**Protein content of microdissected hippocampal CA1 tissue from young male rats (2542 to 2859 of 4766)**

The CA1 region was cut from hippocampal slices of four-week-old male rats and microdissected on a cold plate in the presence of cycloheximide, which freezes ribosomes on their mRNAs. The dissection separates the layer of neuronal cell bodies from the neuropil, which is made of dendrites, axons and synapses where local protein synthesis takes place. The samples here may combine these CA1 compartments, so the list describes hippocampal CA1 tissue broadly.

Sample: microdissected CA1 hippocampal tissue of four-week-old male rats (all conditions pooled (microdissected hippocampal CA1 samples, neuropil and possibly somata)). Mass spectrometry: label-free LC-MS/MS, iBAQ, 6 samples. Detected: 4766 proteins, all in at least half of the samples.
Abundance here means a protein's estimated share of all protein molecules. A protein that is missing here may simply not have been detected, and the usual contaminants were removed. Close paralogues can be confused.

* Pdpr (Pyruvate dehydrogenase phosphatase regulatory subunit, mitochondrial)  12 ppm
* Drg1 (Developmentally-regulated GTP-binding protein 1)  12 ppm
* Thrap3 (Thyroid hormone receptor-associated protein 3)  12 ppm
* Dnm3 (Dynamin-3)  12 ppm
* Rdh11 (NADP-retinol dehydrogenase)  12 ppm
* Acot8 (Acyl-coenzyme A thioesterase 8)  12 ppm
* Chmp2b (Charged multivesicular body protein 2B)  12 ppm
* Mgrn1 (E3 ubiquitin-protein ligase MGRN1)  12 ppm
* Rasa3 (Ras GTPase-activating protein 3)  12 ppm
* Camk2n1 (Calcium/calmodulin-dependent protein kinase II inhibitor 1)  12 ppm
* Gabra5 (Gamma-aminobutyric acid receptor subunit alpha-5)  12 ppm
* Nav1 (Neuron navigator 1)  12 ppm
* Sf3b2 (Splicing factor 3b, subunit 2)  12 ppm
* Elp2 (Elongator complex protein 2)  12 ppm
* Ptk2 (Focal adhesion kinase 1)  12 ppm
* Sf3a1 (Splicing factor 3A subunit 1)  12 ppm
* Asphd2 (Aspartate beta-hydroxylase domain-containing protein 2)  12 ppm
* Tbcc (Tubulin folding cofactor C)  12 ppm
* Lsm8  12 ppm
* Mrm2 (rRNA methyltransferase 2, mitochondrial)  12 ppm
* Pdk1 ([Pyruvate dehydrogenase (acetyl-transferring)] kinase isozyme 1, mitochondrial)  12 ppm
* Fxr2 (Fxr2 protein)  12 ppm
* Nkiras1 (NFKB inhibitor interacting Ras-like 1)  12 ppm
* Chmp2a  12 ppm
* Stk39 (STE20/SPS1-related proline-alanine-rich protein kinase)  12 ppm
* Atg7 (Ubiquitin-like modifier-activating enzyme ATG7)  12 ppm
* Iba57 (Iron-sulfur cluster assembly factor IBA57, mitochondrial)  12 ppm
* Msmo1 (Methylsterol monooxygenase 1)  12 ppm
* Ppp6r2 (Protein phosphatase 6, regulatory subunit 2)  12 ppm
* Lrrtm1 (Leucine-rich repeat transmembrane neuronal protein 1)  12 ppm
* Emc3 (ER membrane protein complex subunit 3)  12 ppm
* Arsb (Arylsulfatase B)  12 ppm
* Gclm (Glutamate--cysteine ligase regulatory subunit)  12 ppm
* Commd5 (COMM domain-containing protein 5)  12 ppm
* Snf8 (Vacuolar-sorting protein SNF8)  12 ppm
* Lsm4  12 ppm
* Naa11 (N-alpha-acetyltransferase 11)  12 ppm
* Lcp1 (Lymphocyte cytosolic protein 1)  12 ppm
* Acot2 (Acyl-coenzyme A thioesterase 2, mitochondrial)  12 ppm
* Micu1 (Calcium uptake protein 1, mitochondrial)  12 ppm
* Nploc4 (Nuclear protein localization protein 4 homolog)  12 ppm
* Ubr4 (E3 ubiquitin-protein ligase UBR4)  12 ppm
* Anxa2 (Annexin A2)  12 ppm
* Araf (Serine/threonine-protein kinase A-Raf)  12 ppm
* Mccc1 (Methylcrotonoyl-CoA carboxylase subunit alpha, mitochondrial)  12 ppm
* Pex14 (Peroxisomal membrane protein PEX14)  12 ppm
* Lman1 (Protein ERGIC-53)  12 ppm
* Atp6ap2 (Renin receptor)  12 ppm
* Fth1 (Ferritin heavy chain)  12 ppm
* Ube2a (Ubiquitin-conjugating enzyme E2A)  12 ppm
* Fam171a2 (Family with sequence similarity 171, member A2)  12 ppm
* Palm3 (Paralemmin 3)  12 ppm
* Lzts3 (Leucine zipper putative tumor suppressor 3)  12 ppm
* Pmpca (Mitochondrial-processing peptidase subunit alpha)  12 ppm
* Cacnb2 (Voltage-dependent L-type calcium channel subunit beta-2)  12 ppm
* Cars1 (Cysteine--tRNA ligase, cytoplasmic)  12 ppm
* Ntrk3 (NT-3 growth factor receptor)  12 ppm
* Dmwd (DM1 locus, WD repeat containing)  11 ppm
* Agt (Angiotensinogen)  11 ppm
* Rab30 (RAB30, member RAS onco family)  11 ppm
* Dhx15 (RNA helicase)  11 ppm
* Acsl4 (Long-chain-fatty-acid--CoA ligase 4)  11 ppm
* Sf3a3 (Splicing factor 3a, subunit 3)  11 ppm
* Plcxd3 (Phosphatidylinositol-specific phospholipase C, X domain containing 3)  11 ppm
* Cacng2 (Voltage-dependent calcium channel gamma-2 subunit)  11 ppm
* Sars2 (Serine--tRNA ligase, mitochondrial)  11 ppm
* Shfl (Shiftless antiviral inhibitor of ribosomal frameshifting protein homolog)  11 ppm
* Metap1 (Methionine aminopeptidase 1)  11 ppm
* Rundc3a (RUN domain-containing protein 3A)  11 ppm
* Sdsl (Serine dehydratase-like)  11 ppm
* Abcd3 (ATP-binding cassette sub-family D member 3)  11 ppm
* Chm (Rab proteins geranylgeranyltransferase component A 1)  11 ppm
* Kif3a (Kinesin-like protein)  11 ppm
* Ttll12 (Tubulin tyrosine ligase like 12)  11 ppm
* Prkaa1 (5'-AMP-activated protein kinase catalytic subunit alpha-1)  11 ppm
* Plxnb1 (Plexin-B1)  11 ppm
* Abl2 (Non-specific protein-tyrosine kinase)  11 ppm
* Pcbp3 (Poly(RC) binding protein 3)  11 ppm
* Dbt (Dihydrolipoamide acetyltransferase component of pyruvate dehydrogenase complex)  11 ppm
* Acss2 (Propionate--CoA ligase)  11 ppm
* Nt5c2 (Cytosolic purine 5'-nucleotidase)  11 ppm
* Klhl22 (Kelch-like protein 22)  11 ppm
* Itgb1 (Integrin beta-1)  11 ppm
* Dop1b (DOP1 leucine zipper like protein B)  11 ppm
* Lamtor3 (Ragulator complex protein LAMTOR3)  11 ppm
* Sec23ip (SEC23-interacting protein)  11 ppm
* Kcnj3 (G protein-activated inward rectifier potassium channel 1)  11 ppm
* Nrp2 (Neuropilin-2)  11 ppm
* Nudt21 (Cleavage and polyadenylation specificity factor subunit 5)  11 ppm
* Rab24 (RAB24, member RAS oncogene family)  11 ppm
* Sdc4 (Syndecan-4)  11 ppm
* Rhot2 (Mitochondrial Rho GTPase 2)  11 ppm
* Pabpn1 (Polyadenylate-binding protein 2)  11 ppm
* Wdr54 (WD repeat domain 54)  11 ppm
* Cfap418 (Cilia- and flagella-associated protein 418)  11 ppm
* Vps4a (Vacuolar protein sorting-associated protein 4A)  11 ppm
* Stt3a (Dolichyl-diphosphooligosaccharide--protein glycosyltransferase subunit STT3A)  11 ppm
* Nop58 (Nucleolar protein 58)  11 ppm
* Dagla (Diacylglycerol lipase-alpha)  11 ppm
* Sord (Sorbitol dehydrogenase)  11 ppm
* Dcaf7  11 ppm
* Prkag2 (Protein kinase AMP-activated non-catalytic subunit gamma 2)  11 ppm
* Map2k2 (Dual specificity mitogen-activated protein kinase kinase 2)  11 ppm
* Cast (Calpastatin)  11 ppm
* Inpp5k (Inositol polyphosphate-5-phosphatase K)  11 ppm
* Rnf214 (Ring finger protein 214)  11 ppm
* Tm9sf3 (Transmembrane 9 superfamily member)  11 ppm
* Hccs (Holocytochrome c-type synthase)  11 ppm
* Slc12a2 (Na-K-Cl cotransporter)  11 ppm
* Gstt2 (Glutathione S-transferase theta-2)  11 ppm
* Magohb (Mago homolog B, exon junction complex subunit)  11 ppm
* Lysmd2 (LysM, putative peptidoglycan-binding, domain containing 2)  11 ppm
* Snrnp40 (U5 small nuclear ribonucleoprotein 40 kDa protein)  11 ppm
* Nagk (N-acetyl-D-glucosamine kinase)  11 ppm
* Pgap1 (GPI inositol-deacylase)  11 ppm
* Ephb2 (Receptor protein-tyrosine kinase)  11 ppm
* Irak1 (Interleukin-1 receptor-associated kinase 1)  11 ppm
* Cpeb4 (Cytoplasmic polyadenylation element binding protein 4)  11 ppm
* Ankrd63  11 ppm
* Apba1 (Amyloid-beta A4 precursor protein-binding family A member 1)  11 ppm
* Plch2 (Phosphoinositide phospholipase C)  11 ppm
* Tpp1 (Tripeptidyl-peptidase 1)  11 ppm
* Evi5l (Ecotropic viral integration site 5-like)  11 ppm
* P33monox (Putative monooxygenase p33MONOX)  11 ppm
* Ptpn9 (Tyrosine-protein phosphatase non-receptor type 9)  11 ppm
* Camsap3 (Calmodulin regulated spectrin-associated protein family, member 3)  11 ppm
* Mvd (Diphosphomevalonate decarboxylase)  11 ppm
* Smpd2 (Sphingomyelin phosphodiesterase 2)  11 ppm
* Trappc9 (Trafficking protein particle complex subunit 9)  11 ppm
* Camsap2 (Calmodulin-regulated spectrin-associated protein 2)  11 ppm
* Ip6k1 (Inositol hexakisphosphate kinase 1)  11 ppm
* Zfr (Zinc finger RNA-binding protein)  11 ppm
* Kifbp (KIF-binding protein)  11 ppm
* Rbm3 (RNA-binding protein 3)  11 ppm
* Folh1 (Glutamate carboxypeptidase 2)  11 ppm
* Mpp1 (55 kDa erythrocyte membrane protein)  11 ppm
* Slc25a23 (Mitochondrial adenyl nucleotide antiporter SLC25A23)  11 ppm
* Ube2r2 (E2 ubiquitin-conjugating enzyme)  11 ppm
* Pip4k2a (Phosphatidylinositol 5-phosphate 4-kinase type-2 alpha)  11 ppm
* Ube3a (HECT-type E3 ubiquitin transferase)  11 ppm
* Afdn (Afadin)  11 ppm
* Prpsap1 (Phosphoribosyl pyrophosphate synthase-associated protein 1)  10 ppm
* Ryr2 (Ryanodine receptor 2)  10 ppm
* Wdr45b (WD repeat domain phosphoinositide-interacting protein 3)  10 ppm
* G3bp1 (Ras GTPase-activating protein-binding protein 1)  10 ppm
* Gabrb2 (Gamma-aminobutyric acid receptor subunit beta-2)  10 ppm
* Trappc10 (Trafficking protein particle complex subunit 10)  10 ppm
* Ric8a (Chaperone Ric-8A)  10 ppm
* Shmt2 (Serine hydroxymethyltransferase)  10 ppm
* Psmf1 (Proteasome inhibitor PI31 subunit)  10 ppm
* Ralgapb (Ral GTPase-activating protein subunit beta)  10 ppm
* Nop56 (Nucleolar protein 56)  10 ppm
* Csad (Cysteine sulfinic acid decarboxylase)  10 ppm
* Txnrd2 (Thioredoxin reductase 2, mitochondrial)  10 ppm
* Sf3b1 (Splicing factor 3B subunit 1)  10 ppm
* Ddi2 (DNA-damage inducible protein 2)  10 ppm
* Nrbp2 (Nuclear receptor binding protein 2)  10 ppm
* Gba (Glucosylceramidase)  10 ppm
* Ramac (RNA guanine-7 methyltransferase activating subunit)  10 ppm
* Sgsm1 (Small G protein signaling modulator 1)  10 ppm
* Hspa12b (Heat shock protein family A (Hsp70) member 12B)  10 ppm
* Prr7 (Proline-rich protein 7)  10 ppm
* Elp3 (Elongator complex protein 3)  10 ppm
* Rps6kb1 (Ribosomal protein S6 kinase beta-1)  10 ppm
* Tbc1d17  10 ppm
* Ctsa  10 ppm
* Selenbp1 (Methanethiol oxidase)  10 ppm
* Amer2 (APC membrane recruitment protein 2)  10 ppm
* Ccdc60 (Coiled-coil domain-containing protein 60)  10 ppm
* Pi4k2a (Phosphatidylinositol 4-kinase type 2-alpha)  10 ppm
* Chn1 (N-chimaerin)  10 ppm
* Sirt3 (NAD-dependent protein deacetylase)  10 ppm
* Pars2 (Probable proline--tRNA ligase, mitochondrial)  10 ppm
* Mea1 (Male-enhanced antigen 1)  10 ppm
* Wdr26 (WD repeat-containing protein 26)  9.9 ppm
* Prune2 (Protein prune homolog 2)  9.9 ppm
* Cep170 (Centrosomal protein of 170 kDa)  9.8 ppm
* Abcb8 (Mitochondrial potassium channel ATP-binding subunit)  9.8 ppm
* Gfm1 (Elongation factor G, mitochondrial)  9.8 ppm
* Rmdn3 (Regulator of microtubule dynamics protein 3)  9.8 ppm
* Pnpla8 (Calcium-independent phospholipase A2-gamma)  9.8 ppm
* Creb1 (Cyclic AMP-responsive element-binding protein 1)  9.7 ppm
* Cmbl (Carboxymethylenebutenolidase homolog)  9.7 ppm
* Bzw1 (eIF5-mimic protein 2)  9.7 ppm
* Pafah1b3 (Platelet-activating factor acetylhydrolase IB subunit alpha1)  9.7 ppm
* Spryd7 (SPRY domain-containing protein 7)  9.7 ppm
* Sptbn4 (Spectrin, beta, non-erythrocytic 4)  9.7 ppm
* Nqo1 (NAD(P)H dehydrogenase [quinone] 1)  9.6 ppm
* Mob1a (MOB kinase activator 1A)  9.6 ppm
* Tjp1 (Tight junction protein ZO-1)  9.6 ppm
* Cirbp (Cold-inducible RNA-binding protein)  9.6 ppm
* Ttc27 (Tetratricopeptide repeat protein 27)  9.6 ppm
* Trim9 (E3 ubiquitin-protein ligase TRIM9)  9.5 ppm
* Suclg2 (Succinyl-CoA ligase subunit beta)  9.5 ppm
* Ccdc93 (Coiled-coil domain-containing protein 93)  9.5 ppm
* Fibp (Fibp protein)  9.5 ppm
* Commd2 (COMM domain containing 2)  9.5 ppm
* Csnk1a1 (Casein kinase I isoform alpha)  9.5 ppm
* Gca (Grancalcin)  9.5 ppm
* Atg4b (Cysteine protease ATG4B)  9.5 ppm
* Erlec1 (Endoplasmic reticulum lectin)  9.5 ppm
* Srp14 (Signal recognition particle 14 kDa protein)  9.5 ppm
* M0R970  9.5 ppm
* Scamp2 (Secretory carrier-associated membrane protein)  9.5 ppm
* Fam98b (Family with sequence similarity 98, member B)  9.4 ppm
* Apmap (Adipocyte plasma membrane-associated protein)  9.4 ppm
* Tmed2 (Transmembrane emp24 domain-containing protein 2)  9.4 ppm
* Arhgef9 (Rho guanine nucleotide exchange factor 9)  9.4 ppm
* Kcna1 (Potassium voltage-gated channel subfamily A member 1)  9.4 ppm
* Ncbp1 (Nuclear cap-binding protein subunit 1)  9.4 ppm
* Trappc6b (Trafficking protein particle complex subunit 6B)  9.4 ppm
* Tmem132b (Transmembrane protein 132B)  9.4 ppm
* Pigs (GPI-anchor transamidase component PIGS)  9.4 ppm
* Cdh11 (Cadherin 11)  9.4 ppm
* Naa15 (N(alpha)-acetyltransferase 15, NatA auxiliary subunit)  9.3 ppm
* Ech1 (Delta(3,5)-Delta(2,4)-dienoyl-CoA isomerase, mitochondrial)  9.3 ppm
* Katnb1 (Katanin p80 WD40 repeat-containing subunit B1)  9.3 ppm
* Scfd1 (Sec1 family domain-containing protein 1)  9.3 ppm
* Gapvd1 (GTPase activating protein and VPS9 domains 1)  9.3 ppm
* Ppdpf (Pancreatic progenitor cell differentiation and proliferation factor)  9.3 ppm
* Rab9b (small monomeric GTPase)  9.3 ppm
* Mark4 (non-specific serine/threonine protein kinase)  9.3 ppm
* Ube2q1 (E2 ubiquitin-conjugating enzyme)  9.2 ppm
* Dcps (m7GpppX diphosphatase)  9.2 ppm
* Copg1 (Coatomer subunit gamma-1)  9.2 ppm
* Pick1 (PRKCA-binding protein)  9.2 ppm
* Enpp6 (Glycerophosphocholine cholinephosphodiesterase ENPP6)  9.2 ppm
* L2hgdh (L-2-hydroxyglutarate dehydrogenase, mitochondrial)  9.2 ppm
* Hbs1l (HBS1-like protein)  9.1 ppm
* Ppp2r2c (Serine/threonine-protein phosphatase 2A 55 kDa regulatory subunit B gamma isoform)  9.1 ppm
* Plcl2 (Phosphoinositide phospholipase C)  9.1 ppm
* Pbxip1 (Pre-B-cell leukemia transcription factor-interacting protein 1)  9.1 ppm
* Impdh2 (Inosine-5'-monophosphate dehydrogenase 2)  9.1 ppm
* Capn5 (Calpain-5)  9.1 ppm
* Tmem109 (Voltage-gated monoatomic cation channel TMEM109)  9.1 ppm
* Spag9 (C-Jun-amino-terminal kinase-interacting protein 4)  9.1 ppm
* Brsk2 (Serine/threonine-protein kinase BRSK2)  9.1 ppm
* Nisch (Nischarin)  9.1 ppm
* Slc4a7 (Sodium bicarbonate cotransporter 3)  9 ppm
* Q5U2Q3 (Ester hydrolase C11orf54 homolog)  9 ppm
* Srp68 (Signal recognition particle subunit SRP68)  9 ppm
* Tnpo3 (Transportin 3)  9 ppm
* Golga7 (Golgin subfamily A member 7)  9 ppm
* Sh2d5  9 ppm
* Lrrfip2 (Leucine-rich repeat flightless-interacting protein 2)  9 ppm
* Ccdc51 (Mitochondrial potassium channel)  9 ppm
* Hsd17b8 ((3R)-3-hydroxyacyl-CoA dehydrogenase)  9 ppm
* Tceal5 (Transcription elongation factor A like 5)  8.9 ppm
* Usp46 (Ubiquitin carboxyl-terminal hydrolase 46)  8.9 ppm
* Bclaf1 (BCL2-associated transcription factor 1, isoform CRA_a)  8.9 ppm
* Slc15a2 (Solute carrier family 15 member 2)  8.9 ppm
* Pdzd11  8.9 ppm
* Ciao2b (Cytosolic iron-sulfur assembly component 2B)  8.9 ppm
* Rapgef4 (Rap guanine nucleotide exchange factor 4)  8.8 ppm
* Endod1 (Endonuclease domain containing 1)  8.8 ppm
* Lrfn2 (Leucine-rich repeat and fibronectin type-III domain-containing protein 2)  8.8 ppm
* Ipo4 (Importin 4)  8.8 ppm
* Ampd3 (AMP deaminase 3)  8.8 ppm
* Hnrnpul1 (Heterogeneous nuclear ribonucleoprotein U-like 1)  8.8 ppm
* Cacna1a (Voltage-dependent P/Q-type calcium channel subunit alpha-1A)  8.8 ppm
* Oxsm (3-oxoacyl-[acyl-carrier-protein] synthase, mitochondrial)  8.8 ppm
* Eif2a (Eukaryotic translation initiation factor 2A)  8.7 ppm
* Habp4 (Intracellular hyaluronan-binding protein 4)  8.7 ppm
* Rae1 (mRNA export factor)  8.7 ppm
* Gmpr2 (GMP reductase)  8.6 ppm
* Tbc1d13 (TBC1 domain family member 13)  8.6 ppm
* Sf3a2 (Splicing factor 3A subunit 2)  8.6 ppm
* Zfp428 (Zinc finger protein 428)  8.6 ppm
* Kiaa1671 (KIAA1671 homolog)  8.6 ppm
* Map7d2 (MAP7 domain-containing protein 2)  8.6 ppm
* Cntn2 (Contactin-2)  8.5 ppm
* Rell2 (RELT-like protein 2)  8.5 ppm
* Daam1 (Dishevelled associated activator of morphogenesis 1)  8.5 ppm
* Asah1 (Acid ceramidase)  8.5 ppm
* Tspan13 (Tetraspanin-13)  8.5 ppm
* Lclat1 (Lysocardiolipin acyltransferase 1)  8.5 ppm
* Sorbs1 (Sorbin and SH3 domain containing 1)  8.5 ppm
* Hmgcl (Hydroxymethylglutaryl-CoA lyase, mitochondrial)  8.5 ppm
* Tbrg4 (FAST kinase domain-containing protein 4)  8.5 ppm
* Pir (Pirin)  8.5 ppm
* Hba-a3 (Hemoglobin alpha, adult chain 3)  8.5 ppm
* Bud31 (Protein BUD31 homolog)  8.4 ppm
* Apool (MICOS complex subunit)  8.4 ppm
* Pon2 (Serum paraoxonase/arylesterase 2)  8.4 ppm
* Nucb2 (Nucleobindin-2)  8.4 ppm
* Fdx2 (Ferredoxin-2, mitochondrial)  8.4 ppm
* Smarcc2 (SWI/SNF related, matrix associated, actin dependent regulator of chromatin, subfamily c, member 2)  8.4 ppm
* Rem2 (GTP-binding protein REM 2)  8.4 ppm
* Gpsm1 (G-protein-signaling modulator 1)  8.4 ppm
* Map9 (Microtubule-associated protein 9)  8.4 ppm
* Sec24b (SEC24 homolog B, COPII coat complex component)  8.3 ppm
* Tmeff1 (Tomoregulin-1)  8.3 ppm
* Fbll1 (Fibrillarin-like 1)  8.3 ppm
* Gaa (Lysosomal alpha-glucosidase)  8.3 ppm
* Appl2 (DCC-interacting protein 13-beta)  8.3 ppm
* Thnsl1 (Threonine synthase-like 1 (S. cerevisiae))  8.3 ppm
* Zer1 (Protein zer-1 homolog)  8.3 ppm
* Dpp10 (Inactive dipeptidyl peptidase 10)  8.3 ppm
* Tcea1 (Transcription elongation factor A protein 1)  8.3 ppm
* Tenm2 (Teneurin-2)  8.3 ppm
* Poldip2 (Polymerase delta-interacting protein 2)  8.3 ppm
* Abcb7 (Iron-sulfur clusters transporter ABCB7, mitochondrial)  8.3 ppm
* Wdr45 (WD repeat domain phosphoinositide-interacting protein 4)  8.2 ppm
* Ptprn2 (Receptor-type tyrosine-protein phosphatase N2)  8.2 ppm
* Msn (Moesin)  8.2 ppm
* Urod (Uroporphyrinogen decarboxylase)  8.2 ppm
* Ermn (Ermin)  8.1 ppm
* Cwc15 (Spliceosome-associated protein CWC15 homolog)  8.1 ppm
* Ubqln4 (Ubiquilin-4)  8.1 ppm
* Nmral1 (NmrA-like family domain-containing protein 1)  8.1 ppm
* Ppp2r2d (Serine/threonine-protein phosphatase 2A 55 kDa regulatory subunit B delta isoform)  8.1 ppm
* Kifap3 (Kinesin-associated protein 3)  8.1 ppm
* Cdh10 (Cadherin 10)  8.1 ppm
* Retsat (All-trans-retinol 13,14-reductase)  8.1 ppm
* Commd4 (COMM domain containing 4)  8 ppm
* Sugp2 (SURP and G patch domain containing 2)  8 ppm
* Ptprg (Protein-tyrosine-phosphatase)  8 ppm
* Hscb (Iron-sulfur cluster co-chaperone protein HscB)  8 ppm